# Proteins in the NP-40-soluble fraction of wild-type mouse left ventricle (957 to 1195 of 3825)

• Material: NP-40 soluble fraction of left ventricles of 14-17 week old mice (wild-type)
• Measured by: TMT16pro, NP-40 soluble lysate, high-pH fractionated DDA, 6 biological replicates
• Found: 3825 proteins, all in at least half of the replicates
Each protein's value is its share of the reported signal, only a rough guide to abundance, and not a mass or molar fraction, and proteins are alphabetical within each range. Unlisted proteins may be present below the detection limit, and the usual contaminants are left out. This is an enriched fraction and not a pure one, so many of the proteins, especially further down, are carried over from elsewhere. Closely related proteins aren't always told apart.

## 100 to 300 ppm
gene	protein	usual_location
Abat	4-aminobutyrate aminotransferase, mitochondrial	mitochondrion
Abce1	ATP-binding cassette sub-family E member 1	cytoplasm and mitochondrion
Abcf3	ATP-binding cassette sub-family F member 3	
Acaa1a	3-ketoacyl-CoA thiolase A, peroxisomal	peroxisome
Acly	ATP-citrate synthase	cytoplasm and cytosol
Acot1	Acyl-coenzyme A thioesterase 1	cytoplasm and cytosol
Acot11	Acyl-coenzyme A thioesterase 11	mitochondrion and cytoplasm
Acot9	Acyl-coenzyme A thioesterase 9, mitochondrial	mitochondrion
Acox3	Peroxisomal acyl-coenzyme A oxidase 3	peroxisome
Acp6	Lysophosphatidic acid phosphatase type 6	mitochondrion
Adipoq	Adiponectin	secreted
Ahcyl1	S-adenosylhomocysteine hydrolase-like protein 1	endoplasmic reticulum and cytoplasm
Ak2	Adenylate kinase 2, mitochondrial	mitochondrion
Akap1	A-kinase anchor protein 1, mitochondrial	mitochondrion and endoplasmic reticulum
Akap12	A-kinase anchor protein 12	cytoplasm and cytoskeleton
Akap9	A-kinase anchor protein 9	Golgi and cytoplasm
Akr7a2	Aflatoxin B1 aldehyde reductase member 2	mitochondrion and Golgi
Akt1	RAC-alpha serine/threonine-protein kinase	cytoplasm and nucleus
Aldh3a2	Aldehyde dehydrogenase family 3 member A2	membrane and microsome membrane
Ankrd17	Ankyrin repeat domain-containing protein 17	cytoplasm and nucleus
Anxa1	Annexin A1	nucleus and cytoplasm
Ap1m1	AP-1 complex subunit mu-1	Golgi and cytoplasmic vesicle
Ap2a2	AP-2 complex subunit alpha-2	cell membrane and membrane
Apool	MICOS complex subunit Mic27	mitochondrion
Appl1	DCC-interacting protein 13-alpha	early endosome membrane and nucleus
Arpc4	Actin-related protein 2/3 complex subunit 4	cytoplasm and cytoskeleton
As3mt	Arsenite methyltransferase	cytoplasm and cytosol
Asb2	Ankyrin repeat and SOCS box protein 2	cytoplasm and cytoskeleton
Atad1	Outer mitochondrial transmembrane helix translocase	mitochondrion and peroxisome
Atp5mk	ATP synthase F(0) complex subunit k, mitochondrial	mitochondrion
Atp6v1a	V-type proton ATPase catalytic subunit A	cytoplasm and cytosol
Atxn2	Ataxin-2	cytoplasm
Bcl2l13	Bcl-2-like protein 13	mitochondrion
Bphl	Serine hydrolase BPHL	mitochondrion
C8b	Complement component C8 beta chain	secreted and target cell membrane
C9	Complement component C9	secreted and target cell membrane
Cacybp	Calcyclin-binding protein	nucleus and cytoplasm
Capn2	Calpain-2 catalytic subunit	cytoplasm and cell membrane
Carm1	Histone-arginine methyltransferase CARM1	nucleus and cytoplasm
Cbr1	Carbonyl reductase [NADPH] 1	cytoplasm
Ccar1	Cell division cycle and apoptosis regulator protein 1	cytoplasm and perinuclear region
Ccdc141	Coiled-coil domain-containing protein 141	cytoplasm and cytoskeleton
Ccdc47	PAT complex subunit CCDC47	endoplasmic reticulum and rough endoplasmic reticulum membrane
Cdh5	Cadherin-5	cell junction and adherens junction
Cfi	Complement factor I	secreted and extracellular space
Clu	Clusterin	secreted and nucleus
Cmbl	Carboxymethylenebutenolidase homolog	cytoplasm and cytosol
Cndp2	Cytosolic non-specific dipeptidase	cytoplasm
Cnot1	CCR4-NOT transcription complex subunit 1	cytoplasm and p-body
Coasy	Bifunctional coenzyme A synthase	cytoplasm and mitochondrion
Cobll1	Cordon-bleu protein-like 1	
Col6a1	Collagen alpha-1(VI) chain	secreted and extracellular space
Col6a2	Collagen alpha-2(VI) chain	secreted and extracellular space
Cpox	Oxygen-dependent coproporphyrinogen-III oxidase, mitochondrial	mitochondrion
Cpsf6	Cleavage and polyadenylation specificity factor subunit 6	nucleus and nucleoplasm
Cse1l	Exportin-2	cytoplasm and nucleus
Csnk2a1	Casein kinase II subunit alpha	nucleus
Cspg4	Chondroitin sulfate proteoglycan 4	cell membrane and apical cell membrane
Ctps1	CTP synthase 1	cytoplasm and cytosol
Cul2	Cullin-2	nucleus
Cul3	Cullin-3	nucleus and Golgi
Cul4a	Cullin-4A	
Cyb5r3	NADH-cytochrome b5 reductase 3	endoplasmic reticulum and mitochondrion
Dag1	Dystroglycan 1	secreted and extracellular space
Ddost	Dolichyl-diphosphooligosaccharide--protein glycosyltransferase 48 kDa subunit	endoplasmic reticulum
Ddx17	Probable ATP-dependent RNA helicase DDX17	nucleus and nucleolus
Ddx19a	ATP-dependent RNA helicase DDX19A	cytoplasm and nucleus
Dek	Protein DEK	nucleus
Dhrs1	Dehydrogenase/reductase SDR family member 1	endoplasmic reticulum
Dlg1	Disks large homolog 1	cell membrane and basolateral cell membrane
Dnaja1	DnaJ homolog subfamily A member 1	membrane and cytoplasm
Dnajb11	DnaJ homolog subfamily B member 11	endoplasmic reticulum
Dtna	Dystrobrevin alpha	cytoplasm and synapse
Ecpas	Proteasome adapter and scaffold protein ECM29	endoplasmic reticulum and endosome
Eef1d	Elongation factor 1-delta	nucleus
Efemp1	EGF-containing fibulin-like extracellular matrix protein 1	secreted and extracellular space
Egfr	Epidermal growth factor receptor	cell membrane and endoplasmic reticulum
Eif2a	Eukaryotic translation initiation factor 2A	
Eif2b3	Eukaryotic translation initiation factor 2B, subunit 3	
Eif3g	Eukaryotic translation initiation factor 3 subunit G	cytoplasm and nucleus
Eif3j1	Eukaryotic translation initiation factor 3 subunit J-A	cytoplasm
Ephx1	Epoxide hydrolase 1	microsome membrane and endoplasmic reticulum
Etf1	Eukaryotic peptide chain release factor subunit 1	cytoplasm
F12	Coagulation factor XII	secreted
Fahd2a	Oxaloacetate tautomerase Fahd2a, mitochondrial	mitochondrion
Fasn	Fatty acid synthase	cytoplasm and melanosome
Fech	Ferrochelatase, mitochondrial	mitochondrion
Flot1	Flotillin-1	cell membrane and endosome
Fn1	Fibronectin	secreted and extracellular space
G3bp1	Ras GTPase-activating protein-binding protein 1	cytoplasm and cytosol
G3bp2	Ras GTPase-activating protein-binding protein 2	cytoplasm and stress granule
G6pdx	Glucose-6-phosphate 1-dehydrogenase X	cytoplasm and cytosol
Ganab	Neutral alpha-glucosidase AB	endoplasmic reticulum and Golgi
Gatb	Glutamyl-tRNA(Gln) amidotransferase subunit B, mitochondrial	mitochondrion
Gbe1	1,4-alpha-glucan-branching enzyme	
Gbp2	Guanylate-binding protein 2	cytoplasmic vesicle membrane and Golgi
Gbp6	Guanylate-binding protein 6	cytoplasmic vesicle
Gfm2	Ribosome-releasing factor 2, mitochondrial	mitochondrion
Ggct	Gamma-glutamylcyclotransferase	
Git1	ARF GTPase-activating protein GIT1	cytoplasm and presynapse
Gk	Glycerol kinase	mitochondrion and nucleus
Gmps	GMP synthase [glutamine-hydrolyzing]	cytoplasm and cytosol
Golga3	Golgin subfamily A member 3	cytoplasm and Golgi
Gripap1	GRIP1-associated protein 1	early endosome membrane and recycling endosome membrane
Gss	Glutathione synthetase	
Gstm2	Glutathione S-transferase Mu 2	cytoplasm
Gsto1	Glutathione S-transferase omega-1	cytoplasm and cytosol
Gstz1	Maleylacetoacetate isomerase	cytoplasm
Gtpbp1	GTP-binding protein 1	cytoplasm
H1-5	Histone H1.5	nucleus and chromosome
H3-5	Histone H3.3C	nucleus and chromosome
Hdac2	Histone deacetylase 2	nucleus and cytoplasm
Hdhd2	Haloacid dehalogenase-like hydrolase domain-containing protein 2	
Hnrnpa0	Heterogeneous nuclear ribonucleoprotein A0	nucleus
Hnrnph1	Heterogeneous nuclear ribonucleoprotein H	nucleus and nucleoplasm
Hspb1	Heat shock protein beta-1	cytoplasm and nucleus
Ighg2c	Immunoglobulin heavy constant gamma 2C	
Inhca	Inhibitor of carbonic anhydrase	secreted
Iqgap1	Ras GTPase-activating-like protein IQGAP1	cell membrane and nucleus
Isca1	Iron-sulfur cluster assembly 1 homolog, mitochondrial	mitochondrion
Itga7	Integrin alpha-7	membrane
Itih3	Inter-alpha-trypsin inhibitor heavy chain H3	secreted
Jup	Junction plakoglobin	cell junction and adherens junction
Kif1b	Kinesin-like protein KIF1B	cytoplasm and cytoskeleton
Klhl41	Kelch-like protein 41	cytoplasm and cytoskeleton
Kpna1	Importin subunit alpha-5	cytoplasm and nucleus
Kyat3	Kynurenine--oxoglutarate transaminase 3	
Lama5	Laminin subunit alpha-5	secreted and extracellular space
Lamp1	Lysosome-associated membrane glycoprotein 1	lysosome and endosome membrane
Ldah	Lipid droplet-associated hydrolase	lipid droplet and endoplasmic reticulum
Limch1	LIM and calponin homology domains-containing protein 1	cytoplasm and cytoskeleton
Lmod2	Leiomodin-2	cytoplasm and myofibril
Lrpap1	Alpha-2-macroglobulin receptor-associated protein	rough endoplasmic reticulum lumen and endoplasmic reticulum
Mapk1	Mitogen-activated protein kinase 1	cytoplasm and cytoskeleton
Mars2	Methionine--tRNA ligase, mitochondrial	mitochondrion
Mesd	LRP chaperone MESD	endoplasmic reticulum
Mri1	Methylthioribose-1-phosphate isomerase	cytoplasm and nucleus
Mrpl11	Large ribosomal subunit protein uL11m	mitochondrion
Mrpl22	Large ribosomal subunit protein uL22m	mitochondrion
Mrpl37	Large ribosomal subunit protein mL37	mitochondrion
Mrpl44	Large ribosomal subunit protein mL44	mitochondrion
Mrpl48	Large ribosomal subunit protein mL48	mitochondrion
Mrps34	Small ribosomal subunit protein mS34	mitochondrion
Mtap	S-methyl-5'-thioadenosine phosphorylase	cytoplasm and nucleus
Mtdh	Protein LYRIC	endoplasmic reticulum and nucleus
Mtnd5	NADH-ubiquinone oxidoreductase chain 5	mitochondrion
Mtres1	Mitochondrial transcription rescue factor 1	mitochondrion
Myo1c	Unconventional myosin-Ic	cytoplasm and nucleus
Nadk2	NAD kinase 2, mitochondrial	mitochondrion
Nap1l4	Nucleosome assembly protein 1-like 4	nucleus and cytoplasm
Naxd	ATP-dependent (S)-NAD(P)H-hydrate dehydratase	mitochondrion
Ndufa2	NADH dehydrogenase [ubiquinone] 1 alpha subcomplex subunit 2	mitochondrion
Ndufa6	NADH dehydrogenase [ubiquinone] 1 alpha subcomplex subunit 6	mitochondrion
Ndufaf2	NADH dehydrogenase [ubiquinone] 1 alpha subcomplex assembly factor 2	mitochondrion
Nudt12	NAD-capped RNA hydrolase NUDT12	cytoplasm and peroxisome
Oga	Protein O-GlcNAcase	cytoplasm and nucleus
Ogt	UDP-N-acetylglucosamine--peptide N-acetylglucosaminyltransferase 110 kDa subunit	cytoplasm and nucleus
P03987	Ig gamma-3 chain C region	cell membrane and secreted
Pabpc1	Polyadenylate-binding protein 1	cytoplasm and stress granule
Pakap	PALM2-AKAP2 fusion protein	apical cell membrane
Parp1	Poly [ADP-ribose] polymerase 1	chromosome and nucleus
Parvb	Beta-parvin	cell junction and focal adhesion
Pcbp1	Poly(rC)-binding protein 1	nucleus and cytoplasm
Pfkp	ATP-dependent 6-phosphofructokinase, platelet type	cytoplasm
Pgd	6-phosphogluconate dehydrogenase, decarboxylating	cytoplasm
Pgm3	Phosphoacetylglucosamine mutase	
Pi4ka	Phosphatidylinositol 4-kinase alpha	cytoplasm and cell membrane
Pkn1	Serine/threonine-protein kinase N1	cytoplasm and nucleus
Pls3	Plastin-3	cytoplasm
Plxnb2	Plexin-B2	cell membrane
Pnp	Purine nucleoside phosphorylase	cytoplasm
Pon1	Serum paraoxonase/arylesterase 1	secreted and extracellular space
Ppid	Peptidyl-prolyl cis-trans isomerase D	cytoplasm and nucleus
Ppm1b	Protein phosphatase 1B	cytoplasm and cytosol
Ppp6c	Serine/threonine-protein phosphatase 6 catalytic subunit	mitochondrion and cytoplasm
Prmt1	Protein arginine N-methyltransferase 1	nucleus and nucleoplasm
Prpf19	Pre-mRNA-processing factor 19	nucleus and nucleoplasm
Prpf8	Pre-mRNA-processing-splicing factor 8	nucleus
Psma1	Proteasome subunit alpha type-1	cytoplasm and nucleus
Psma5	Proteasome subunit alpha type-5	cytoplasm and nucleus
Psmc6	26S proteasome regulatory subunit 10B	cytoplasm and nucleus
QNG1	Queuosine 5'-phosphate N-glycosylase/hydrolase	
Rab12	Ras-related protein Rab-12	recycling endosome membrane and lysosome
Rab21	Ras-related protein Rab-21	endoplasmic reticulum and Golgi
Rab2a	Ras-related protein Rab-2A	endoplasmic reticulum and melanosome
Rars2	Probable arginine--tRNA ligase, mitochondrial	mitochondrion
Rbm14	RNA-binding protein 14	nucleus and nucleolus
Rbm28	RNA-binding protein 28	nucleus and nucleolus
Rbmxl1	RNA binding motif protein, X-linked-like-1	nucleus
Rcc1	Regulator of chromosome condensation	nucleus and chromosome
Rhoa	Transforming protein RhoA	cell membrane and cytoplasm
Rnf123	E3 ubiquitin-protein ligase RNF123	cytoplasm
Rnpep	Aminopeptidase B	secreted
Rpl29	Large ribosomal subunit protein eL29	cytoplasm
Rras	Ras-related protein R-Ras	cell membrane
Rtn4	Reticulon-4	endoplasmic reticulum and cell membrane
Ruvbl1	RuvB-like 1	nucleus and nucleoplasm
Sars1	Serine--tRNA ligase, cytoplasmic	cytoplasm and nucleus
Scamp3	Secretory carrier-associated membrane protein 3	membrane
Scfd1	Sec1 family domain-containing protein 1	cytoplasm and endoplasmic reticulum
Scrn3	Secernin-3	
Sec13	Protein SEC13 homolog	cytoplasmic vesicle and copii-coated vesicle membrane
Sec22b	Vesicle-trafficking protein SEC22b	endoplasmic reticulum and Golgi
Sec24c	Sec24-related gene family, member C (S. cerevisiae)	
Serpina1e	Alpha-1-antitrypsin 1-5	secreted
Sf3b2	Splicing factor 3B subunit 2	nucleus
Sf3b3	Splicing factor 3B subunit 3	nucleus
Sirt3	NAD-dependent protein deacetylase sirtuin-3	mitochondrion and cytoplasm
Slc16a1	Monocarboxylate transporter 1	cell membrane and basolateral cell membrane
Slc4a1	Band 3 anion transport protein	cell membrane and basolateral cell membrane
Snx5	Sorting nexin-5	endosome and early endosome
Snx6	Sorting nexin-6	early endosome membrane and cytoplasmic vesicle
Sod1	Superoxide dismutase [Cu-Zn]	cytoplasm and nucleus
Spart	Spartin	cytoplasm and midbody
Srp54	Signal recognition particle subunit SRP54	nucleus and cytoplasm
Srrt	Serrate RNA effector molecule homolog	nucleus and nucleoplasm
Strn3	Striatin-3	cytoplasm and membrane
Stx12	Syntaxin-12	endosome membrane and Golgi
Syne1	Nesprin-1	nucleus and cytoplasm
Synpo2l	Synaptopodin 2-like protein	cytoplasm and cytoskeleton
Tbrg4	FAST kinase domain-containing protein 4	mitochondrion
Tmlhe	Trimethyllysine dioxygenase, mitochondrial	mitochondrion
Tpd52l2	Tumor protein D54	
Trim55	Tripartite motif-containing 55	nucleus and cytoplasm
Trip11	Thyroid hormone receptor interactor 11	
Trnt1	CCA tRNA nucleotidyltransferase 1, mitochondrial	mitochondrion and cytoplasm
Twf1	Twinfilin-1	cytoplasm and cytoskeleton
Ubxn6	UBX domain-containing protein 6	cytoplasm and cytosol
Ufl1	E3 UFM1-protein ligase 1	endoplasmic reticulum and cytoplasm
Usp10	Ubiquitin carboxyl-terminal hydrolase 10	cytoplasm and nucleus
Usp14	Ubiquitin carboxyl-terminal hydrolase 14	cytoplasm and cell membrane
Usp4	Ubiquitin carboxyl-terminal hydrolase 4	cytoplasm and nucleus
Vps29	Vacuolar protein sorting-associated protein 29	cytoplasm and membrane
Wars1	Tryptophan--tRNA ligase, cytoplasmic	cytoplasm
Wipi1	WD repeat domain phosphoinositide-interacting protein 1	Golgi and endosome
Xirp2	Xin actin-binding repeat-containing protein 2	cell junction
Ywhab	14-3-3 protein beta/alpha	cytoplasm and melanosome
Ywhah	14-3-3 protein eta	cytoplasm
Zc3h15	Zinc finger CCCH domain-containing protein 15	cytoplasm and nucleus